# Tnnc2 Troponin C, skeletal muscle in Mus musculus

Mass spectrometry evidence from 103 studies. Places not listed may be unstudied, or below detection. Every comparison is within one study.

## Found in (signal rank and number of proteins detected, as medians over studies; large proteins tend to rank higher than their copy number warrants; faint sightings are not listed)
diaphragm: #12 of 6100 (1 study)
flexor digitorum brevis muscle: #18 of 1700 (1 study)
tibialis anterior muscle: #22 of 1900 (4 studies, 11 to 85)
muscle: #29 of 3500 (3 studies, 17 to 120)
triceps brachii muscle: #23 of 2000 (1 study)
gastrocnemius muscle: #28 of 2300 (8 studies, middle half 15 to 57)
skeletal muscle: #42 of 3000 (18 studies, middle half 27 to 72)
extensor digitorum longus muscle: #52 of 3400 (2 studies, 16 to 87)
rectus femoris muscle: #59 of 2700 (1 study)
soleus muscle: #62 of 2700 (9 studies, middle half 31 to 120)
femur: #130 of 6200 (1 study)
calvaria: #120 of 4600 (1 study)
skeletal muscle fibers: #140 of 1500 (3 studies, 74 to 190)
dorsal root ganglion: #350 of 7900 (3 studies, 110 to 3000)
quadriceps muscle: #240 of 3100 (3 studies, 35 to 1100)
muscle-tendon junction: #270 of 3400 (1 study)
C2C12 myotubes: #320 of 3700 (4 studies, 150 to 1200)
paw skin: #520 of 6900 (2 studies, 93 to 960)
brown adipose tissue: #470 of 4300 (9 studies, middle half 400 to 1300)
humerus: #140 of 240 (1 study)
subcutaneous white adipose tissue: #780 of 7100 (2 studies, 290 to 1300)
tendon: #620 of 3600 (1 study)
epididymal white adipose tissue: #810 of 6100 (2 studies, 360 to 1300)
skeletal muscle endothelial cells: #340 of 810 (1 study)
skin: #630 of 2600 (3 studies, 100 to 1000)
back skin: #770 of 3600 (1 study)
bone marrow: #690 of 2600 (3 studies, 68 to 1300)
forepaw: #830 of 3500 (1 study)
muscle stem cells: #1200 of 5900 (2 studies, 670 to 1800)
sciatic nerve: #1300 of 6400 (5 studies, 57 to 3500)
prostate: #1200 of 3100 (2 studies, 650 to 1700)
neuroblastoma tumor: #1900 of 8200 (2 studies, 320 to 3500)
urine: #1100 of 2000 (1 study)
peripheral nerve: #1400 of 2900 (1 study)
subcutaneous adipose tissue: #2200 of 6200 (2 studies, 610 to 3700)
bone marrow neutrophils: #1700 of 3400 (1 study)
mammary xenograft tumor (Homo sapiens with Mus musculus): #2700 of 8100 (1 study)
peritoneal exudate cells: #2200 of 4700 (1 study)
visceral adipose tissue: #3700 of 8700 (1 study)
AML cells: #3100 of 5600 (1 study)
adipose tissue: #3800 of 6500 (1 study)

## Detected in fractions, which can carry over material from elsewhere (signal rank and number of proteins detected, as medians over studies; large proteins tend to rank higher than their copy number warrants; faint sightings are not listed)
skeletal muscle, insoluble fraction: #4 of 1800 (1 study)
skeletal muscle, myofibrillar fraction: #15 of 1100 (1 study)
skeletal muscle, soluble fraction: #40 of 3100 (1 study)
triceps brachii muscle, soluble fraction: #25 of 720 (1 study)
triceps brachii muscle, myofibrillar fraction: #20 of 460 (1 study)
lung, nuclear extract: #95 of 7400 (1 study)
skeletal muscle, cytosol: #55 of 1500 (1 study)
small intestinal epithelial cells, cytosol: #110 of 4900 (1 study)
C2C12 myotubes, culture medium: #140 of 1200 (1 study)
mesothelial cells, cytosol: #520 of 4200 (1 study)
small intestinal epithelial cells, membranes: #1000 of 6400 (1 study)
brown adipose tissue, mitochondria: #930 of 4300 (1 study)
bone marrow, membranes: #1400 of 8500 (1 study)
gastrocnemius muscle, soluble fraction: #1100 of 4300 (1 study)

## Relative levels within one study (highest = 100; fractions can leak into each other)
skeletal muscle 100, lung 5, liver 5, heart 5, down to spleen 3
skeletal muscle 100, muscle-tendon junction 66, tendon 22
skeletal muscle 100, subcutaneous white adipose tissue 1, bone marrow 1, heart 1, down to brain 1

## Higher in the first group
conditioned serum-free medium of differentiated C2C12 myotubes; insulin (10 nM, 6 h) vs untreated: 2.2× (n=5)
primary myoblasts isolated from mouse gastrocnemius muscle and expanded in culture; ERK inhibitor (24 h) vs DMSO: 11× (n=3)

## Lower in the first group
B cells purified from lymph nodes of adult C57BL/6 mice; anti-CD40 + IL-4 (40 h) vs naive: 5.3× (n=3)
biceps femoris muscle of young mice; voluntary wheel running vs sedentary, female mice at ZT4: 1.6× (n=3)
C2C12 mouse myotubes; sorafenib vs DMSO: 3.7× (n=3)
gastrocnemius muscle of adult male mice; COX10 knockout vs wild type: 2.1× (n=3)

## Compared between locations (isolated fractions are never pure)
Mus musculus; brain capillary fraction vs whole brain lysate: 3.2× lower (n=4)
Mus musculus; heart vs skeletal muscle: 19× lower (n=4)
Mus musculus nuclear extract; kidney vs liver, ZT10: quantified only in Liver ZT10 (n=3)
myosin-heavy-chain-immunolabeled, laser-microdissected skeletal muscle fibers from soleus and tibialis anterior of wild-type mice; type IIa vs type I fibers: 1.9× higher (n=13)
myosin-heavy-chain-immunolabeled, laser-microdissected skeletal muscle fibers from soleus and tibialis anterior of wild-type mice; type IIb vs type I fibers: 7.8× higher (n=15)
myosin-heavy-chain-immunolabeled, laser-microdissected skeletal muscle fibers from soleus and tibialis anterior of wild-type mice; type IIx vs type I fibers: 3.3× higher (n=13)
myosin-heavy-chain-immunolabeled, laser-microdissected skeletal muscle fibers from soleus and tibialis anterior of wild-type mice; type IIx vs type IIb fibers: 1.5× lower (n=13)
soleus muscle of mice, dissected into parts; tendon vs central muscle: 4.5× lower (n=4)
soleus muscle of mice, dissected into parts; tendon vs muscle-tendon junction: 3.3× lower (n=4)

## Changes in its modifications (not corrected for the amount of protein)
K141 ubiquitylation (GlyGly on lysine) (P20801): tibialis anterior muscle of adult C57BL/6 mice electroporated with plasmid; MuRF1 overexpression vs empty vector control: 1.6× lower (n=4)